Oryza sativa Os02g0506500, Ubiquitin-like modifier-activating enzyme 5 [Q6K6K7]

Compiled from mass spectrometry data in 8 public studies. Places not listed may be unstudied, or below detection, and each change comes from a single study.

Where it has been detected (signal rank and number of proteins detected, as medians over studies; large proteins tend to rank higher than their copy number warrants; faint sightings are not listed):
* seed  no. 890 of 6000 (1 study)
* leaf (Oryza sativa with Magnaporthe oryzae)  no. 960 of 2300 (1 study)
* seedling  no. 1600 of 4200 (1 study)
* leaf  no. 2400 of 6800 (6 studies, 930 to 5100)
* shoot (Oryza sativa with Rhizoctonia solani)  no. 2500 of 4300 (1 study)
* shoot  no. 2600 of 4300 (1 study)

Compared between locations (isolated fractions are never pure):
* seed vs leaf — Oryza sativa — 2.1x higher (n=3)